Transmembrane protein (MAB16.4), Arabidopsis thaliana [F4K2W9]

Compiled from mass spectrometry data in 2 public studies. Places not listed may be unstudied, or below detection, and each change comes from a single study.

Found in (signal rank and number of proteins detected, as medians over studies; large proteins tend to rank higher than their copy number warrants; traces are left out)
* seed | no. 830 of 7800 (1 study)

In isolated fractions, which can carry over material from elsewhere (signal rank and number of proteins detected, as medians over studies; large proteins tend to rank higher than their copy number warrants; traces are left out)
* seed, monosomes | no. 600 of 6300 (1 study)
* seed, polysomes | no. 1100 of 5300 (1 study)

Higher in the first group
* seeds of Arabidopsis thaliana accession Cvi-0 vs seeds of Arabidopsis thaliana accession Col-0 | Cvi-0 vs Col-0, imbibed seeds, monosomal fraction | 7.4-fold (n=3)
* seeds of Arabidopsis thaliana accession Cvi-0 vs seeds of Arabidopsis thaliana accession Col-0 | Cvi-0 vs Col-0, imbibed seeds, polysomal fraction | 3.8-fold (n=3)

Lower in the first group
* seeds of Arabidopsis thaliana accession Col-0 | imbibed (48 h) vs after-ripened seeds, monosomal fraction | 3.8-fold (n=3)